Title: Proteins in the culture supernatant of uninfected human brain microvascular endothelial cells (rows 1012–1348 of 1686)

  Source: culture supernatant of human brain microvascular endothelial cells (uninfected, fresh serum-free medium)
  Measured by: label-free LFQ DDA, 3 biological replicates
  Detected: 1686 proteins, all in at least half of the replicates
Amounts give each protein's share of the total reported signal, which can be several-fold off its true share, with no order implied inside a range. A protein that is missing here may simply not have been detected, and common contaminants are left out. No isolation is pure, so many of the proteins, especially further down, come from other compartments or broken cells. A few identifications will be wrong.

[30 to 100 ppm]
Gene name	Accession	Protein name	Known location
AAMDC	Q9H7C9	Mth938 domain-containing protein	cytoplasm
AAMP	Q13685	Angio-associated migratory cell protein	cell membrane and cytoplasm
AASDHPPT	Q9NRN7	L-aminoadipate-semialdehyde dehydrogenase-phosphopantetheinyl transferase	cytoplasm and cytosol
ABHD10	Q9NUJ1	Palmitoyl-protein thioesterase ABHD10, mitochondrial	mitochondrion
ACO1	P21399	Cytoplasmic aconitate hydratase	cytoplasm and cytosol
ACTBL2	Q562R1	Beta-actin-like protein 2	cytoplasm and cytoskeleton
ACYP1	P07311	Acylphosphatase-1	
ADPRS	Q9NX46	ADP-ribosylhydrolase ARH3	nucleus and cytoplasm
ADRM1	Q16186	Proteasomal ubiquitin receptor ADRM1	cytoplasm and nucleus
AGL	P35573	Glycogen debranching enzyme	cytoplasm
AMPD2	Q01433	AMP deaminase 2	
ANG	P03950	Angiogenin	secreted and nucleus
AP2A1	O95782	AP-2 complex subunit alpha-1	cell membrane and membrane
AP2M1	Q96CW1	AP-2 complex subunit mu	cell membrane and membrane
APIP	Q96GX9	Methylthioribulose-1-phosphate dehydratase	cytoplasm
ARF5	P84085	ADP-ribosylation factor 5	Golgi and cytoplasm
ARF6	P62330	ADP-ribosylation factor 6	cytoplasm and cytosol
ARMT1	Q9H993	Damage-control phosphatase ARMT1	
ARPC5L	Q9BPX5	Actin-related protein 2/3 complex subunit 5-like protein	cytoplasm and cytoskeleton
ASL	P04424	Argininosuccinate lyase	
ATG3	Q9NT62	Ubiquitin-like-conjugating enzyme ATG3	cytoplasm
ATP5F1D	P30049	ATP synthase F(1) complex subunit delta, mitochondrial	mitochondrion
ATP5PF	P18859	ATP synthase peripheral stalk subunit F6, mitochondrial	mitochondrion
ATP6AP1	Q15904	V-type proton ATPase subunit S1	endoplasmic reticulum and cytoplasmic vesicle
ATP6V1B2	P21281	V-type proton ATPase subunit B, brain isoform	apical cell membrane and melanosome
ATP6V1G1	O75348	V-type proton ATPase subunit G 1	apical cell membrane
ATRN	O75882	Attractin	cell membrane and secreted
ATXN10	Q9UBB4	Ataxin-10	cytoplasm and perinuclear region
B4GALT4	O60513	Beta-1,4-galactosyltransferase 4	Golgi and secreted
B4GAT1	O43505	Beta-1,4-glucuronyltransferase 1	Golgi
B7Z4C7	B7Z4C7	cDNA FLJ57321, moderately similar to Moesin	
BOLA2	Q9H3K6	BolA-like protein 2	cytoplasm and nucleus
BUD31	P41223	Protein BUD31 homolog	nucleus
CASK	O14936	Peripheral plasma membrane protein CASK	nucleus and cytoplasm
CBX1	P83916	Chromobox protein homolog 1	nucleus
CCDC25	Q86WR0	Coiled-coil domain-containing protein 25	cell membrane and endomembrane system
CCN1	O00622	CCN family member 1	secreted
CCS	O14618	Copper chaperone for superoxide dismutase	cytoplasm
CD63	P08962	CD63 antigen	cell membrane and lysosome
CD81	P60033	CD81 antigen	cell membrane and basolateral cell membrane
CD99	P14209	CD99 antigen	membrane
CDKN2AIPNL	Q96HQ2	CDKN2AIP N-terminal-like protein	
CEP170	Q5SW79	Centrosomal protein of 170 kDa	cytoplasm and cytoskeleton
CHCHD2/CHCHD2P9	Q9Y6H1	Coiled-coil-helix-coiled-coil-helix domain-containing protein 2	nucleus and mitochondrion
CHMP1B	Q7LBR1	Charged multivesicular body protein 1b	cytoplasm and cytosol
CHMP4A	Q9BY43	Charged multivesicular body protein 4a	cytoplasmic vesicle membrane and late endosome membrane
CHMP5	Q9NZZ3	Charged multivesicular body protein 5	cytoplasm and cytosol
CIAO1	O76071	Probable cytosolic iron-sulfur protein assembly protein CIAO1	cytoplasm
CIRBP	Q14011	Cold-inducible RNA-binding protein	nucleus and nucleoplasm
CKB	P12277	Creatine kinase B-type	cytoplasm and cytosol
CLEC3B	P05452	Tetranectin	secreted
CNPY3	Q9BT09	Protein canopy homolog 3	endoplasmic reticulum
COL4A1/COL4A5	P02462	Collagen alpha-1(IV) chain	secreted and extracellular space
COL6A2	P12110	Collagen alpha-2(VI) chain	secreted and extracellular space
COLGALT1	Q8NBJ5	Procollagen galactosyltransferase 1	endoplasmic reticulum
COPA	P53621	Coatomer subunit alpha	cytoplasm and Golgi
COPS2	P61201	COP9 signalosome complex subunit 2	cytoplasm and nucleus
COPS3	Q9UNS2	COP9 signalosome complex subunit 3	cytoplasm and nucleus
COPS6	Q7L5N1	COP9 signalosome complex subunit 6	nucleus and cytoplasm
COPS7B	Q9H9Q2	COP9 signalosome complex subunit 7b	cytoplasm and nucleus
COPS8	Q99627	COP9 signalosome complex subunit 8	cytoplasm and nucleus
COPZ1	P61923	Coatomer subunit zeta-1	cytoplasm and Golgi
COX5B	P10606	Cytochrome c oxidase subunit 5B, mitochondrial	mitochondrion
CPNE8	Q86YQ8	Copine-8	
CREB1	P16220	Cyclic AMP-responsive element-binding protein 1	nucleus
CRLF3	Q8IUI8	Cytokine receptor-like factor 3	cytoplasm
CTBP1	Q13363	C-terminal-binding protein 1	cytoplasm and nucleus
CTSC	P53634	Dipeptidyl peptidase 1	lysosome
CTSV	O60911	Cathepsin L2	lysosome
CUL4B	Q13620	Cullin-4B	cytoplasm and nucleus
CYFIP1	Q7L576	Cytoplasmic FMR1-interacting protein 1	cytoplasm and perinuclear region
DCTD	P32321	Deoxycytidylate deaminase	
DCTN1	Q14203	Dynactin subunit 1	cytoplasm and cytoskeleton
DDX1	Q92499	ATP-dependent RNA helicase DDX1	nucleus and cytoplasm
DDX19A/DDX19B	Q9NUU7	ATP-dependent RNA helicase DDX19A	cytoplasm and nucleus
DHX15	O43143	ATP-dependent RNA helicase DHX15	nucleus and nucleolus
DIABLO	Q9NR28	Diablo IAP-binding mitochondrial protein	mitochondrion and cytoplasm
DLST	P36957	Dihydrolipoyllysine-residue succinyltransferase component of 2-oxoglutarate dehydrogenase complex, mitochondrial	mitochondrion and nucleus
DNAJB11	Q9UBS4	DnaJ homolog subfamily B member 11	endoplasmic reticulum
DNPEP	Q9ULA0	Aspartyl aminopeptidase	cytoplasm
DPY30	Q9C005	Protein dpy-30 homolog	nucleus and Golgi
DRG1	Q9Y295	Developmentally-regulated GTP-binding protein 1	nucleus and cytoplasm
DUSP3	P51452	Dual specificity protein phosphatase 3	nucleus and cytoplasm
DYNC1LI2	O43237	Cytoplasmic dynein 1 light intermediate chain 2	cytoplasm and cytoskeleton
DYNLT3	P51808	Dynein light chain Tctex-type 3	nucleus and cytoplasm
ECPAS	Q5VYK3	Proteasome adapter and scaffold protein ECM29	endoplasmic reticulum and endosome
EEF1E1	O43324	Eukaryotic translation elongation factor 1 epsilon-1	cytoplasm and cytosol
EFNA1	P20827	Ephrin-A1	cell membrane and secreted
EFNA5	P52803	Ephrin-A5	cell membrane and membrane
EHD2	Q9NZN4	EH domain-containing protein 2	cell membrane and membrane
EIF3A	Q14152	Eukaryotic translation initiation factor 3 subunit A	cytoplasm
EIF3E	P60228	Eukaryotic translation initiation factor 3 subunit E	cytoplasm and nucleus
EIF4G2	P78344	Eukaryotic translation initiation factor 4 gamma 2	
ERAP1	Q9NZ08	Endoplasmic reticulum aminopeptidase 1	endoplasmic reticulum
ETFB	P38117	Electron transfer flavoprotein subunit beta	mitochondrion
FAM107B	Q9H098	Protein FAM107B	
FAM3C	Q92520	Protein FAM3C	secreted and cytoplasmic vesicle
FBXO2	Q9UK22	F-box only protein 2	cytoplasm and microsome membrane
FIS1	Q9Y3D6	Mitochondrial fission 1 protein	mitochondrion and peroxisome
FNTA	P49354	Protein farnesyltransferase/geranylgeranyltransferase type-1 subunit alpha	
FSIP2	Q5CZC0	Fibrous sheath-interacting protein 2	
FTO	Q9C0B1	Alpha-ketoglutarate-dependent dioxygenase FTO	nucleus and cytoplasm
G3BP2	Q9UN86	Ras GTPase-activating protein-binding protein 2	cytoplasm and stress granule
GALNS	P34059	N-acetylgalactosamine-6-sulfatase	lysosome
GCSH	P23434	Glycine cleavage system H protein, mitochondrial	mitochondrion
GINS3	Q9BRX5	DNA replication complex GINS protein PSF3	nucleus and chromosome
GNAI2/GNAI1	P04899	Guanine nucleotide-binding protein G(i) subunit alpha-2	cytoplasm and cytoskeleton
GNAS	P63092	Guanine nucleotide-binding protein G(s) subunit alpha isoforms short	cell membrane
GNB2/GNB4	P62879	Guanine nucleotide-binding protein G(I)/G(S)/G(T) subunit beta-2	cytoplasm and perinuclear region
GORASP2	Q9H8Y8	Golgi reassembly-stacking protein 2	Golgi and endoplasmic reticulum
GPX4	P36969	Phospholipid hydroperoxide glutathione peroxidase GPX4	mitochondrion and cytoplasm
GSR	P00390	Glutathione reductase, mitochondrial	mitochondrion and cytoplasm
GSTM3	P21266	Glutathione S-transferase Mu 3	cytoplasm
GYG1	P46976	Glycogenin-1	cytoplasm and nucleus
HAT1	O14929	Histone acetyltransferase type B catalytic subunit	nucleus and mitochondrion
HAVCR1	Q96D42	Hepatitis A virus cellular receptor 1	cell membrane
HEBP1	Q9NRV9	Heme-binding protein 1	cytoplasm
HMGA1	P17096	High mobility group protein HMG-I/HMG-Y	nucleus and chromosome
HMGCS1	Q01581	Hydroxymethylglutaryl-CoA synthase, cytoplasmic	cytoplasm
HMGN5	P82970	High mobility group nucleosome-binding domain-containing protein 5	nucleus
HPCAL1	P37235	Hippocalcin-like protein 1	membrane
HSD17B4	P51659	Peroxisomal multifunctional enzyme type 2	peroxisome
HSPBP1	Q9NZL4	Hsp70-binding protein 1	
HSPE1-MOB4	S4R3N1	10 kDa heat shock protein, mitochondrial	
IGF2BP2	Q9Y6M1	Insulin-like growth factor 2 mRNA-binding protein 2	nucleus and cytoplasm
IRF2BPL	Q9H1B7	Probable E3 ubiquitin-protein ligase IRF2BPL	nucleus
ITGA3	P26006	Integrin alpha-3	cell membrane and cell projection
LGMN	Q99538	Legumain	lysosome
LIF	P15018	Leukemia inhibitory factor	secreted
LIMS1	P48059	LIM and senescent cell antigen-like-containing domain protein 1	cell junction and focal adhesion
LPP	Q93052	Lipoma-preferred partner	nucleus and cytoplasm
LRPPRC	P42704	Leucine-rich PPR motif-containing protein, mitochondrial	mitochondrion and nucleus
LRRC47	Q8N1G4	Leucine-rich repeat-containing protein 47	
LSM12	Q3MHD2	Protein LSM12	cytoplasm
LSM8	O95777	U6 snRNA-associated Sm-like protein LSm8	nucleus
LSR	Q86X29	Lipolysis-stimulated lipoprotein receptor	cell membrane and cell junction
LTBP4	Q8N2S1	Latent-transforming growth factor beta-binding protein 4	secreted and extracellular space
LYPLA2	O95372	Acyl-protein thioesterase 2	cytoplasm
LZTFL1	Q9NQ48	Leucine zipper transcription factor-like protein 1	cytoplasm
MAGED2	Q9UNF1	Melanoma-associated antigen D2	
MAN2A1	Q16706	Alpha-mannosidase 2	Golgi
MCFD2	Q8NI22	Multiple coagulation factor deficiency protein 2	endoplasmic reticulum and Golgi
MCM5	P33992	DNA replication licensing factor MCM5	nucleus and chromosome
MCM7	P33993	DNA replication licensing factor MCM7	nucleus and chromosome
METAP2	P50579	Methionine aminopeptidase 2	cytoplasm
MOB1A/MOB1B	Q9H8S9	MOB kinase activator 1A	
MVP	Q14764	Major vault protein	cytoplasm and nucleus
MYDGF	Q969H8	Myeloid-derived growth factor	secreted and endoplasmic reticulum
MYLK	Q15746	Myosin light chain kinase, smooth muscle	cytoplasm and cell projection
MYO5C	Q9NQX4	Unconventional myosin-Vc	
NAGK	Q9UJ70	N-acetyl-D-glucosamine kinase	
NAPRT	Q6XQN6	Nicotinate phosphoribosyltransferase	cytoplasm and cytosol
NBL1	P41271	Neuroblastoma suppressor of tumorigenicity 1	secreted
NCKAP1	Q9Y2A7	Nck-associated protein 1	cell membrane and cell projection
NDE1	A0A1G4P1I6	Platelet-derived growth factor receptor beta	
NDUFAB1	O14561	Acyl carrier protein, mitochondrial	mitochondrion
NECAP2	Q9NVZ3	Adaptin ear-binding coat-associated protein 2	cytoplasmic vesicle and clathrin-coated vesicle membrane
NIT1	Q86X76	Deaminated glutathione amidase	mitochondrion and cytoplasm
NPLOC4	Q8TAT6	Nuclear protein localization protein 4 homolog	cytoplasm and cytosol
NPNT	Q6UXI9	Nephronectin	secreted and extracellular space
NPTX1	Q15818	Neuronal pentraxin-1	secreted and cytoplasmic vesicle
NT5C2	P49902	Cytosolic purine 5'-nucleotidase	cytoplasm and cytosol
NT5DC1	Q5TFE4	5'-nucleotidase domain-containing protein 1	
NUDT1	P36639	Oxidized purine nucleoside triphosphate hydrolase	cytoplasm and cytosol
NUP50	Q9UKX7	Nuclear pore complex protein Nup50	nucleus and nuclear pore complex
OGFOD1	Q8N543	Prolyl 3-hydroxylase OGFOD1	cytoplasm and nucleus
OGFR	Q9NZT2	Opioid growth factor receptor	cytoplasm and nucleus
OSTF1	Q92882	Osteoclast-stimulating factor 1	cytoplasm
PAPSS1	O43252	Bifunctional 3'-phosphoadenosine 5'-phosphosulfate synthase 1	
PARVA	Q9NVD7	Alpha-parvin	cell junction and focal adhesion
PCLO	Q9Y6V0	Protein piccolo	presynaptic active zone
PDCD6	O75340	Programmed cell death protein 6	endoplasmic reticulum and cytoplasmic vesicle
PEX19	P40855	Peroxisomal biogenesis factor 19	cytoplasm and peroxisome
PFKL	P17858	ATP-dependent 6-phosphofructokinase, liver type	cytoplasm
PGGT1B	P53609	Geranylgeranyl transferase type-1 subunit beta	
PHF5A	Q7RTV0	PHD finger-like domain-containing protein 5A	nucleus
PHF6	Q8IWS0	PHD finger protein 6	nucleus and nucleolus
PHPT1	Q9NRX4	14 kDa phosphohistidine phosphatase	cytoplasm
PLPBP	O94903	Pyridoxal phosphate homeostasis protein	
PM20D2	Q8IYS1	Xaa-Arg dipeptidase	
PNPO	Q9NVS9	Pyridoxine-5'-phosphate oxidase	
POFUT1	Q9H488	GDP-fucose protein O-fucosyltransferase 1	endoplasmic reticulum
POLE3	Q9NRF9	DNA polymerase epsilon subunit 3	nucleus
PPAT	Q06203	Amidophosphoribosyltransferase	
PPM1F	P49593	Protein phosphatase 1F	
PPP4C	P60510	Serine/threonine-protein phosphatase 4 catalytic subunit	cytoplasm and nucleus
PPP6C	O00743	Serine/threonine-protein phosphatase 6 catalytic subunit	mitochondrion and cytoplasm
PQBP1	O60828	Polyglutamine-binding protein 1	nucleus and cytoplasmic granule
PREPL	Q4J6C6	Prolyl endopeptidase-like	cytoplasm and cytosol
PRKAR2A	P13861	cAMP-dependent protein kinase type II-alpha regulatory subunit	cytoplasm and cell membrane
PRPS1/PRPS2	P60891	Ribose-phosphate pyrophosphokinase 1	
PRPSAP2	O60256	Phosphoribosyl pyrophosphate synthase-associated protein 2	
PRTFDC1	Q9NRG1	Phosphoribosyltransferase domain-containing protein 1	
PSMD10	O75832	26S proteasome non-ATPase regulatory subunit 10	cytoplasm and nucleus
PTPRK	Q15262	Receptor-type tyrosine-protein phosphatase kappa	cell junction and adherens junction
PTRHD1	Q6GMV3	Putative peptidyl-tRNA hydrolase PTRHD1	
PUS7	Q96PZ0	Pseudouridylate synthase 7 homolog	nucleus
PVR	P15151	Poliovirus receptor	cell membrane and secreted
PYM1	Q9BRP8	Partner of Y14 and mago	cytoplasm and nucleus
QDPR	P09417	Dihydropteridine reductase	
RAB2A/RAB2B	P61019	Ras-related protein Rab-2A	endoplasmic reticulum and melanosome
RAE1	P78406	mRNA export factor RAE1	cytoplasm and nucleus
RBBP9	O75884	Serine hydrolase RBBP9	
RBM12	Q9NTZ6	RNA-binding protein 12	nucleus
RBPMS	Q93062	RNA-binding protein with multiple splicing	nucleus and cytoplasm
RCC1	P18754	Regulator of chromosome condensation	nucleus and chromosome
RCC2	Q9P258	Protein RCC2	nucleus and nucleolus
RGS10	O43665	Regulator of G-protein signaling 10	cytoplasm and cytosol
RNASET2	O00584	Ribonuclease T2	secreted and lysosome
RNF114	Q9Y508	E3 ubiquitin-protein ligase RNF114	cytoplasm and nucleus
ROBO1	Q9Y6N7	Roundabout homolog 1	cell membrane and cell projection
RPL10	P27635	Large ribosomal subunit protein uL16	cytoplasm
RPL26	P61254	Large ribosomal subunit protein uL24	cytoplasm
RPL28	P46779	Large ribosomal subunit protein eL28	cytoplasm
RPL31	P62899	Large ribosomal subunit protein eL31	cytoplasm
RPL35A	P18077	Large ribosomal subunit protein eL33	cytoplasm
RPL7	P18124	Large ribosomal subunit protein uL30	cytoplasm
RPL9	P32969	Large ribosomal subunit protein uL6	cytoplasm
RPRD1B	Q9NQG5	Regulation of nuclear pre-mRNA domain-containing protein 1B	nucleus
RPS13	P62277	Small ribosomal subunit protein uS15	cytoplasm and nucleus
RPS8	P62241	Small ribosomal subunit protein eS8	cytoplasm and membrane
RRM2	P31350	Ribonucleoside-diphosphate reductase subunit M2	cytoplasm and nucleus
RTN4	Q9NQC3	Reticulon-4	endoplasmic reticulum and cell membrane
SAAL1	Q96ER3	Protein SAAL1	nucleus
SACS	Q9NZJ4	Sacsin	cytoplasm
SAP18	O00422	Histone deacetylase complex subunit SAP18	nucleus and cytoplasm
SAR1A	Q9NR31	Small COPII coat GTPase SAR1A	endoplasmic reticulum and Golgi
SDC4	P31431	Syndecan-4	membrane and secreted
SDHA	P31040	Succinate dehydrogenase [ubiquinone] flavoprotein subunit, mitochondrial	mitochondrion
SEC31A	O94979	Protein transport protein Sec31A	cytoplasm and cytoplasmic vesicle
SEMA3C	Q99985	Semaphorin-3C	secreted
SEPTIN10	Q9P0V9	Septin-10	cytoplasm and cytoskeleton
SEPTIN6	Q14141	Septin-6	cytoplasm and cytoskeleton
SF3B6	Q9Y3B4	Splicing factor 3B subunit 6	nucleus
SGCE	O43556	Epsilon-sarcoglycan	cell membrane and sarcolemma
SHC1	P29353	SHC-transforming protein 1	cytoplasm and cell junction
SHTN1	A0MZ66	Shootin-1	perikaryon and cell projection
SLK	Q9H2G2	STE20-like serine/threonine-protein kinase	cytoplasm
SLTM	Q9NWH9	SAFB-like transcription modulator	nucleus
SMARCE1	Q969G3	SWI/SNF-related matrix-associated actin-dependent regulator of chromatin subfamily E member 1	nucleus
SMC3	Q9UQE7	Structural maintenance of chromosomes protein 3	nucleus and chromosome
SMC4	Q9NTJ3	Structural maintenance of chromosomes protein 4	nucleus and cytoplasm
SMNDC1	O75940	Survival of motor neuron-related-splicing factor 30	nucleus and cajal body
SMU1	Q2TAY7	WD40 repeat-containing protein SMU1	cytoplasm and nucleus
SNRPE	P62304	Small nuclear ribonucleoprotein E	cytoplasm and cytosol
SNU13	P55769	NHP2-like protein 1	nucleus and nucleolus
SNX1	Q13596	Sorting nexin-1	endosome membrane and Golgi
SNX5	Q9Y5X3	Sorting nexin-5	endosome and early endosome
SPAG9	O60271	C-Jun-amino-terminal kinase-interacting protein 4	cytoplasm and perinuclear region
SPR	P35270	Sepiapterin reductase	cytoplasm
SRPX	P78539	Sushi repeat-containing protein SRPX	cell surface
SRSF1	Q07955	Serine/arginine-rich splicing factor 1	cytoplasm and nucleus
SRSF9	Q13242	Serine/arginine-rich splicing factor 9	nucleus
STAT1	P42224	Signal transducer and activator of transcription 1-alpha/beta	cytoplasm and nucleus
STUB1	Q9UNE7	E3 ubiquitin-protein ligase CHIP	cytoplasm and nucleus
STX7	O15400	Syntaxin-7	early endosome membrane
SUCLG2	Q96I99	Succinate--CoA ligase [GDP-forming] subunit beta, mitochondrial	mitochondrion
TARDBP	Q13148	TAR DNA-binding protein 43	nucleus and cytoplasm
TAX1BP3	O14907	Tax1-binding protein 3	cytoplasm and nucleus
TBCD	Q9BTW9	Tubulin-specific chaperone D	cell junction and tight junction
TBCE	Q15813	Tubulin-specific chaperone E	cytoplasm and cytoskeleton
TES	Q9UGI8	Testin	cytoplasm and cell junction
TIGAR	Q9NQ88	Fructose-2,6-bisphosphatase TIGAR	cytoplasm and nucleus
TIMM8A	O60220	Mitochondrial import inner membrane translocase subunit Tim8 A	mitochondrion
TK1	P04183	Thymidine kinase, cytosolic	cytoplasm
TOR1B	O14657	Torsin-1B	endoplasmic reticulum and nucleus
TPP1	O14773	Tripeptidyl-peptidase 1	lysosome and melanosome
TRIM25	Q14258	E3 ubiquitin/ISG15 ligase TRIM25	cytoplasm and stress granule
TSR2	Q969E8	Pre-rRNA-processing protein TSR2 homolog	
TUBA4A	P68366	Tubulin alpha-4A chain	cytoplasm and cytoskeleton
TUBB6	Q9BUF5	Tubulin beta-6 chain	cytoplasm and cytoskeleton
UBE2C	O00762	Ubiquitin-conjugating enzyme E2 C	
UBE2G1	P62253	Ubiquitin-conjugating enzyme E2 G1	
UBQLN4	Q9NRR5	Ubiquilin-4	nucleus and cytoplasm
UBR4	Q5T4S7	E3 ubiquitin-protein ligase UBR4	cytoplasm and cytoskeleton
UBR7	Q8N806	Putative E3 ubiquitin-protein ligase UBR7	
UPF1	Q92900	Regulator of nonsense transcripts 1	cytoplasm and p-body
UROD	P06132	Uroporphyrinogen decarboxylase	cytoplasm and cytosol
USP8	P40818	Ubiquitin carboxyl-terminal hydrolase 8	cytoplasm and nucleus
VPS28	Q9UK41	Vacuolar protein sorting-associated protein 28 homolog	cell membrane and late endosome membrane
VPS4B	O75351	Vacuolar protein sorting-associated protein 4B	late endosome membrane
XPO5	Q9HAV4	Exportin-5	nucleus and cytoplasm
XPO7	Q9UIA9	Exportin-7	cytoplasm and nucleus
XPOT	O43592	Exportin-T	nucleus and cytoplasm
YKT6	O15498	Synaptobrevin homolog YKT6	cytoplasm and cytosol
ZNRD2	O60232	Protein ZNRD2	cytoplasm
ZPR1	O75312	Zinc finger protein ZPR1	nucleus and nucleolus

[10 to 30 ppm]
Gene name	Accession	Description	Known location
ADI1	Q9BV57	Acireductone dioxygenase	cytoplasm and nucleus
AP1S1	P61966	AP-1 complex subunit sigma-1A	Golgi and cytoplasmic vesicle membrane
ARL2BP	Q9Y2Y0	ADP-ribosylation factor-like protein 2-binding protein	cytoplasm and mitochondrion
ATP1A1	P05023	Sodium/potassium-transporting ATPase subunit alpha-1	cell membrane and basolateral cell membrane
BCAP31	P51572	B-cell receptor-associated protein 31	endoplasmic reticulum
CAB39	Q9Y376	Calcium-binding protein 39	cytoplasm
CAP2	P40123	Adenylyl cyclase-associated protein 2	cell membrane
CLINT1	Q14677	Clathrin interactor 1	cytoplasm and perinuclear region
COX4I1	P13073	Cytochrome c oxidase subunit 4 isoform 1, mitochondrial	mitochondrion
DCK	P27707	Deoxycytidine kinase	nucleus
DCTN3	O75935	Dynactin subunit 3	cytoplasm and cytoskeleton
EIF2B1	Q14232	Translation initiation factor eIF2B subunit alpha	cytoplasm and cytosol
FTH1	P02794	Ferritin heavy chain	cytoplasm and lysosome
GLRX5	Q86SX6	Glutaredoxin-related protein 5, mitochondrial	mitochondrion
HIBADH	P31937	3-hydroxyisobutyrate dehydrogenase, mitochondrial	mitochondrion
HK1	P19367	Hexokinase-1	mitochondrion and cytoplasm
HNRNPH2	P55795	Heterogeneous nuclear ribonucleoprotein H2	nucleus and nucleoplasm
HSBP1	O75506	Heat shock factor-binding protein 1	nucleus
ILKAP	Q9H0C8	Integrin-linked kinase-associated serine/threonine phosphatase 2C	cytoplasm
LYPLA1	O75608	Acyl-protein thioesterase 1	cytoplasm and cell membrane
MPST	P25325	3-mercaptopyruvate sulfurtransferase	cytoplasm and mitochondrion
NDRG3	Q9UGV2	Protein NDRG3	
NFU1	Q9UMS0	NFU1 iron-sulfur cluster scaffold homolog, mitochondrial	mitochondrion and cytoplasm
NRBP1	Q9UHY1	Nuclear receptor-binding protein	cytoplasm and cell cortex
NUDCD2	Q8WVJ2	NudC domain-containing protein 2	chromosome and centromere
OGA	O60502	Protein O-GlcNAcase	nucleus and cytoplasm
PLD3	Q8IV08	5'-3' exonuclease PLD3	endoplasmic reticulum and lysosome
PPP1R13L	Q8WUF5	RelA-associated inhibitor	cytoplasm and nucleus
PPP2R2A	P63151	Serine/threonine-protein phosphatase 2A 55 kDa regulatory subunit B alpha isoform	
PRKACA/PRKACB	P17612	cAMP-dependent protein kinase catalytic subunit alpha	cytoplasm and cell membrane
PRNP	Q6FGR8	Major prion protein	
PRRC2C	Q9Y520	Protein PRRC2C	cytoplasm and stress granule
PSMG1	O95456	Proteasome assembly chaperone 1	cytoplasm and endoplasmic reticulum
RAB21	Q9UL25	Ras-related protein Rab-21	endoplasmic reticulum and Golgi
RBM4/RBM4B	Q9BWF3	RNA-binding protein 4	nucleus and nucleolus
RPL17	P18621	Large ribosomal subunit protein uL22	cytoplasm
RPL27	P61353	Large ribosomal subunit protein eL27	cytoplasm and cytosol
RPL27A	P46776	Large ribosomal subunit protein uL15	cytoplasm
SAMHD1	Q9Y3Z3	Deoxynucleoside triphosphate triphosphohydrolase SAMHD1	nucleus and chromosome
SEC24C	P53992	Protein transport protein Sec24C	cytoplasmic vesicle and copii-coated vesicle membrane
SMC2	O95347	Structural maintenance of chromosomes protein 2	nucleus and cytoplasm
SRRT	Q9BXP5	Serrate RNA effector molecule homolog	nucleus and nucleoplasm
TRAPPC3	O43617	Trafficking protein particle complex subunit 3	Golgi and endoplasmic reticulum
TTN	Q8WZ42	Titin	cytoplasm and nucleus
TUBB2A/TUBB2B	Q13885	Tubulin beta-2A chain	cytoplasm and cytoskeleton
UGDH	O60701	UDP-glucose 6-dehydrogenase	
UPP1	Q16831	Uridine phosphorylase 1	
USO1	O60763	General vesicular transport factor p115	cytoplasm and cytosol
VAPA	Q9P0L0	Vesicle-associated membrane protein-associated protein A	endoplasmic reticulum and cell membrane
ZBTB8OS	Q8IWT0	Protein archease	